== BTN2A2 (Butyrophilin subfamily 2 member A2) in Homo sapiens ==

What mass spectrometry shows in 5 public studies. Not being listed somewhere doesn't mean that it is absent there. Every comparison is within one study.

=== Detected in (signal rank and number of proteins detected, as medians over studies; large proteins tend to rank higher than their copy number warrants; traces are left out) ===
hippocampal graft (Homo sapiens with Mus musculus)  rank 4500 of 7600 (1 study)
A673 cells  rank 4400 of 6300 (1 study)

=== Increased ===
H9 human embryonic stem cells differentiating into induced neurons by NGN2 induction | day 1 vs day 0 of neuronal differentiation | 2.8x (n=2)
H9 human embryonic stem cells differentiating into induced neurons by NGN2 induction | day 2 vs day 0 of neuronal differentiation | 2.3x (n=2)
H9 human embryonic stem cells differentiating into induced neurons by NGN2 induction | day 4 vs day 0 of neuronal differentiation | 1.5x (n=2)
H9 human embryonic stem cells differentiating into induced neurons by NGN2 induction | day 6 vs day 0 of neuronal differentiation | 1.7x (n=2); this study has 3 more such comparisons

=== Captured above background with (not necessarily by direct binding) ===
anti-FLAG pull-downs from human HEK293T cells | FLAG-USP19 pull-down vs FLAG-MXRA8 pull-down | 2.3x (n=4)

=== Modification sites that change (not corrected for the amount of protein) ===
S522 phosphorylation (Q8WVV5): human RPE-1 retinal pigment epithelial cells | DYRK1A(WT)-SFB overexpression vs parental | 1.7x higher (n=4)
S522 phosphorylation (Q8WVV5): human RPE-1 retinal pigment epithelial cells | kinase-dead DYRK1A(K188R)-SFB vs wild-type DYRK1A-SFB overexpression | 1.8x lower (n=4)